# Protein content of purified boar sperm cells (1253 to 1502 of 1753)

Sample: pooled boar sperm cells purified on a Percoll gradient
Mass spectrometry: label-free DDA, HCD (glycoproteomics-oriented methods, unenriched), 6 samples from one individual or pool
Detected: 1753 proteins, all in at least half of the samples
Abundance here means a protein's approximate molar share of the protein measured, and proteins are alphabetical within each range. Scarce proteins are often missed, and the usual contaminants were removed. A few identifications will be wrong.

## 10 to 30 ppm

| gene name | protein name |
| --- | --- |
| ACTR2 | Actin related protein 2 |
| ACTR3 | Actin-like protein 3 |
| ADRM1 | Uncharacterized protein |
| ANPEP | Aminopeptidase |
| ARMT1 | Sugar phosphate phosphatase |
| ARPC3 | Actin-related protein 2/3 complex subunit 3 |
| BTBD16 | BTB/POZ domain-containing protein 16 |
| C3 | C3-beta-c |
| CCDC33 | Coiled-coil domain containing 33 |
| CPPED1 | Calcineurin-like phosphoesterase domain-containing protein 1 |
| DNAI4 | Dynein axonemal intermediate chain 4 |
| EEF2 | Eukaryotic translation elongation factor 2 |
| GFER | Sulfhydryl oxidase |
| GFUS | GDP-4-keto-6-deoxy-D-mannose-3,5-epimerase-4-reductase |
| HTRA2 | HtrA serine peptidase 2 |
| ITPRIPL1 | ITPRIP like 1 |
| KPNA4 | Importin subunit alpha |
| LOC100525409 | Disintegrin and metalloproteinase domain-containing protein 20-like |
| MACROH2A1 | Core histone macro-H2A |
| MLYCD | Malonyl-CoA decarboxylase |
| NDUFAF5 | NADH:ubiquinone oxidoreductase complex assembly factor 5 |
| NKIRAS2 | NF-kappa-B inhibitor-interacting Ras-like protein 2 isoform a |
| NSF | Vesicle-fusing ATPase |
| PGAM5 | Uncharacterized protein |
| PKIB | cAMP-dependent protein kinase inhibitor beta |
| PRPSAP1 | Phosphoribosyl pyrophosphate synthetase associated protein 1 |
| PSMF1 | Proteasome inhibitor PI31 subunit |
| QDPR | Dihydropteridine reductase |
| RAB18 | Ras-related protein Rab-18 |
| RAP2C | RAP2C, member of RAS oncogene family |
| SAR1B | Small COPII coat GTPase SAR1B |
| SBDS | Ribosome maturation protein SBDS |
| SEC11A | Signal peptidase complex catalytic subunit SEC11 |
| SLA-DRA1 | MHC class II antigen |
| SLC25A32 | Solute carrier family 25 member 32 |
| SRPK2 | SRSF protein kinase 2 |
| STKLD1 | Serine/threonine kinase like domain containing 1 |
| STUB1 | STIP1 homology and U-box containing protein 1 |
| TALDO1 | Transaldolase |
| TMEM65 | Transmembrane protein 65 |
| UBQLN1 | Ubiquilin 1 |
| UCHL5 | Ubiquitin carboxyl-terminal hydrolase |

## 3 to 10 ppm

| gene name | protein name |
| --- | --- |
| A0A287AJR1 | Uncharacterized protein |
| A0A287B262 | HMA domain-containing protein |
| AAAS | Aladin WD repeat nucleoporin |
| ABCB8 | ATP binding cassette subfamily B member 8 |
| ACOT9 | Acyl-CoA thioesterase 9 |
| ACP1 | Low molecular weight cytosolic acid phosphatase |
| ACTN4 | Actinin alpha 4 |
| ACTR10 | Actin-related protein 10 |
| ALDH1A1 | Aldehyde dehydrogenase 1 family member A1 |
| ALDOC | Fructose-bisphosphate aldolase |
| ANXA11 | Annexin |
| AP1B1 | AP complex subunit beta |
| APMAP | Adipocyte plasma membrane-associated protein |
| ARHGDIB | Rho GDP dissociation inhibitor beta |
| ASAH1 | N-acylsphingosine amidohydrolase 1 |
| ASPSCR1 | ASPSCR1 tether for SLC2A4, UBX domain containing |
| ATP1A1 | Sodium/potassium-transporting ATPase subunit alpha |
| ATP2A2 | Calcium-transporting ATPase |
| ATP6V1C1 | V-type proton ATPase subunit C |
| BCAP29 | B-cell receptor-associated protein |
| BCS1L | BCS1-like protein |
| BPHL | Biphenyl hydrolase like |
| BROX | BRO1 domain- and CAAX motif-containing protein |
| C11orf1 | Cilia and flagella associated protein 68 |
| C3H16orf89 | Chromosome 3 C16orf89 homolog |
| C3H2orf73 | Chromosome 3 C2orf73 homolog |
| C6H16orf78 | Chromosome 6 C16orf78 homolog |
| C9H11orf42 | Chromosome 9 C11orf42 homolog |
| CAB39 | Calcium-binding protein 39 |
| CANX | Calnexin |
| CAPG | Macrophage-capping protein |
| CAPN5 | Calpain 5 |
| CCDC146 | Coiled-coil domain containing 146 |
| CCHCR1 | Alpha-helical coiled-coil rod protein |
| CCS | Copper chaperone for superoxide dismutase |
| CCZ1 | Uncharacterized protein |
| CDC14B | Uncharacterized protein |
| CDC42 | Cell division control protein 42 homolog |
| CFAP251 | Cilia and flagella associated protein 251 |
| CFAP61 | Cilia and flagella associated protein 61 |
| CFAP69 | Cilia-and flagella-associated protein 69 isoform 1 |
| CFAP74 | Cilia and flagella associated protein 74 |
| CFAP92 | DUF4550 domain-containing protein |
| CLTA | Clathrin light chain |
| COASY | Bifunctional coenzyme A synthase |
| COPS3 | COP9 signalosome subunit 3 |
| COPS4 | COP9 signalosome complex subunit 4 |
| CORO1A | Coronin |
| CPD | Carboxypeptidase D |
| CRYM | Ketimine reductase mu-crystallin |
| CSNK1G1 | Non-specific serine/threonine protein kinase |
| DCTN1 | Dynactin subunit 1 |
| DCTN6 | Dynactin subunit 6 |
| DEFB123 | Beta-defensin |
| DGKA | Diacylglycerol kinase |
| DHDH | Trans-1,2-dihydrobenzene-1,2-diol dehydrogenase |
| DNAH5 | Uncharacterized protein |
| DNAJC11 | DnaJ heat shock protein family (Hsp40) member C11 |
| DNASE1L1 | Deoxyribonuclease |
| DPP3 | Dipeptidyl peptidase 3 |
| DYNC2I1 | Uncharacterized protein |
| ECH1 | Enoyl-CoA hydratase 1 |
| ECHDC1 | Ethylmalonyl-CoA decarboxylase 1 |
| ECHDC3 | Enoyl-CoA hydratase domain containing 3 |
| ECPAS | Ecm29 proteasome adaptor and scaffold |
| EFR3A | EFR3 homolog A |
| EHD1 | EH domain containing 1 |
| EHD4 | EH domain containing 4 |
| EIF3M | Eukaryotic translation initiation factor 3 subunit M |
| EIF5A | eIF-5a domain-containing protein |
| ENO3 | Beta-enolase |
| EPPIN | Epididymal peptidase inhibitor |
| ETHE1 | ETHE1 persulfide dioxygenase |
| F1RLQ7 | Uncharacterized protein |
| F1RSY2 | Uncharacterized protein |
| F1RYH2 | Uncharacterized protein |
| FABP5 | Fatty acid binding protein 5 |
| FAF1 | Fas associated factor 1 |
| FAM118B | Protein FAM118B |
| FER | Tyrosine-protein kinase |
| FUT8 | Alpha-(1,6)-fucosyltransferase |
| GALNT6 | Polypeptide N-acetylgalactosaminyltransferase |
| GCNT1 | Beta-1,3-galactosyl-O-glycosyl-glycoprotein beta-1,6-N-acetylglucosaminyltransferase |
| GLRX3 | Glutaredoxin 3 |
| GNAS | Guanine nucleotide-binding protein G(s) subunit alpha |
| GOT1L1 | Aspartate transaminase |
| GRK3 | G protein-coupled receptor kinase |
| GSS | Glutathione synthetase |
| HDHD5 | Haloacid dehalogenase like hydrolase domain containing 5 |
| HNRNPA2B1 | Heterogeneous nuclear ribonucleoproteins A2/B1 |
| HSPA1B | Heat shock 70 kDa protein 1B |
| HSPA4 | Heat shock 70 kDa protein 4 |
| HSPBP1 | HSPA (Hsp70) binding protein 1 |
| HTATIP2 | HIV-1 Tat interactive protein 2 |
| HYDIN | HYDIN axonemal central pair apparatus protein |
| I3LG91 | EF-hand domain-containing protein |
| IDE | Insulin degrading enzyme |
| IPO4 | Importin 4 |
| IPO5 | Importin 5 |
| ISG15 | ISG15 ubiquitin like modifier |
| ITPA | Inosine triphosphate pyrophosphatase |
| K7GM09 | Uncharacterized protein |
| KRT18 | Keratin 18 |
| KRT8 | Keratin 8 |
| LAMP1 | Lysosomal associated membrane protein 1 |
| LAMP2 | Lysosomal associated membrane protein 2 |
| LETM2 | Leucine zipper and EF-hand containing transmembrane protein 2 |
| LHPP | Phospholysine phosphohistidine inorganic pyrophosphate phosphatase |
| LMNTD2 | Lamin tail domain containing 2 |
| LOC100153094 | Glutathione transferase |
| LOC100154047 | Peptidase S1 domain-containing protein |
| LOC100156421 | Phospholipid-transporting ATPase |
| LOC100512873 | Antileukoproteinase |
| LOC102165484 | Uncharacterized protein |
| LOC110255463 | Glyco_hydro_35 domain-containing protein |
| LOC110257285 | Palmitoyltransferase |
| LRRC71 | Leucine rich repeat containing 71 |
| LRRIQ4 | Leucine rich repeats and IQ motif containing 4 |
| MAN2B2 | Alpha-mannosidase |
| MARCHF10 | Membrane associated ring-CH-type finger 10 |
| MCEE | Methylmalonyl-CoA epimerase |
| MCU | Calcium uniporter protein |
| MDH1B | Malate dehydrogenase 1B |
| MED4 | Mediator of RNA polymerase II transcription subunit 4 |
| MFF | Mitochondrial fission factor |
| MICU2 | Mitochondrial calcium uptake 2 |
| MORN5 | MORN repeat containing 5 |
| MROH5 | Uncharacterized protein |
| MT-ND5 | NADH-ubiquinone oxidoreductase chain 5 |
| MYG1 | MYG1 exonuclease |
| MYL9 | Myosin regulatory light polypeptide 9 |
| NEU1 | Sialidase-1 |
| NMRK1 | Nicotinamide riboside kinase 1 |
| NT5M | 5,3-nucleotidase, mitochondrial |
| NUCB2 | EF-hand domain-containing protein |
| NUP205 | Nucleoporin 205 |
| NUP58 | Nucleoporin 58 |
| OTUB2 | Ubiquitinyl hydrolase 1 |
| OXSM | 3-oxoacyl-[acyl-carrier-protein] synthase, mitochondrial |
| PA2G4 | Peptidase_M24 domain-containing protein |
| PAOX | Amino_oxidase domain-containing protein |
| PARS2 | Prolyl-tRNA synthetase |
| PCBP1 | Uncharacterized protein |
| PCCA | Propionyl-CoA carboxylase alpha chain, mitochondrial |
| PDP1 | Pyruvate dehyrogenase phosphatase catalytic subunit 1 |
| PHF7 | PHD finger protein 7 |
| PHOSPHO1 | Phosphoethanolamine/phosphocholine phosphatase isoform 1 |
| PIFO | Ciliary microtubule associated protein 3 |
| PMAP23 | Antibacterial peptide PMAP-23 |
| PPIL1 | Peptidyl-prolyl cis-trans isomerase |
| PPME1 | Protein phosphatase methylesterase 1 |
| PPP1R9B | Protein phosphatase 1 regulatory subunit 9B |
| PPP4R1 | Protein phosphatase 4 regulatory subunit 1 |
| PROM2 | Prominin 2 |
| PRTN3 | Proteinase 3 |
| PRUNE1 | Prune exopolyphosphatase 1 |
| PSMD6 | 26S proteasome non-ATPase regulatory subunit 6 |
| PTGES2 | Microsomal prostaglandin E synthase 2 |
| RDH13 | Retinol dehydrogenase 13 |
| REEP6 | Uncharacterized protein |
| RMDN2 | Regulator of microtubule dynamics 2 |
| RPS8 | 40S ribosomal protein S8 |
| RTCB | RNA-splicing ligase RtcB homolog |
| SCO1 | Synthesis of cytochrome C oxidase 1 |
| SLC25A13 | Solute carrier family 25 member 13 |
| SLC25A19 | Solute carrier family 25 member 19 |
| SLC25A22 | Mitochondrial glutamate carrier 1 isoform X1 |
| SLC25A35 | Solute carrier family 25 member 35 |
| SLC25A4 | ADP/ATP translocase |
| SLC26A3 | Chloride anion exchanger |
| SLC26A8 | Solute carrier family 26 member 8 |
| SLC9C1 | Solute carrier family 9 member C1 |
| SPAG17 | Sperm associated antigen 17 |
| SPAG9 | C-Jun-amino-terminal kinase-interacting protein 4 isoform X1 |
| SPATA7 | Spermatogenesis associated 7 |
| SPPL2A | Signal peptide peptidase like 2A |
| STK11 | Non-specific serine/threonine protein kinase |
| STK39 | Non-specific serine/threonine protein kinase |
| STPG1 | Sperm tail PG-rich repeat containing 1 |
| STX3 | Syntaxin 3 |
| TBCB | Cytoskeleton-associated protein 1 |
| TCTE1 | T-complex-associated testis-expressed protein 1 isoform X1 |
| TIMM44 | Translocase of inner mitochondrial membrane 44 |
| TIMM50 | Mitochondrial import inner membrane translocase subunit TIM50 |
| TIMM9 | zf-Tim10_DDP domain-containing protein |
| TKT | Transketolase |
| TMED2 | GOLD domain-containing protein |
| TNFAIP8L1 | TNF alpha induced protein 8 like 1 |
| TOLLIP | Toll interacting protein |
| TOR1A | Torsin |
| TPT1 | Translationally-controlled tumor protein |
| TTC38 | Tetratricopeptide repeat protein 38 |
| TUBA4A | Tubulin alpha chain |
| TUFM | Elongation factor Tu |
| TXN2 | Thioredoxin 2 |
| TXNRD3 | Thioredoxin-disulfide reductase |
| UBR4 | Ubiquitin protein ligase E3 component n-recognin 4 |
| UBTD2 | Ubiquitin domain containing 2 |
| VAMP4 | Vesicle associated membrane protein 4 |
| VKORC1L1 | Vitamin-K-epoxide reductase (warfarin-sensitive) |
| VPS13A | Vacuolar protein sorting 13 homolog A |
| VPS25 | ESCRT-II complex subunit VPS25 |
| VPS28 | Vacuolar protein sorting-associated protein 28 homolog |
| VPS4B | Vesicle-fusing ATPase |
| VTI1A | Vesicle transport through interaction with t-SNAREs 1A |
| WDR38 | WD repeat domain 38 |
| ZC2HC1B | Zinc finger C2HC-type containing 1B |
| ZMYND10 | Zinc finger MYND domain-containing protein 10 isoform 1 |